== Mus musculus A0A140T8V3 – Protein Vdac3-ps1 ==

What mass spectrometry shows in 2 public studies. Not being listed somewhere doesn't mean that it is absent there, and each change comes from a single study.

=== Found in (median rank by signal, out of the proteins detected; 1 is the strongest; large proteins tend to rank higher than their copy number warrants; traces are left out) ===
• MH22a cells  rank 1700 of 6300 (1 study)

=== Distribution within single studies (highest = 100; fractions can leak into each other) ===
• brain 100, kidney 70, liver 44

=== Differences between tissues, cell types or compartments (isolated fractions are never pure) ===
• Mus musculus; liver vs brain: 2.3× lower (n=2)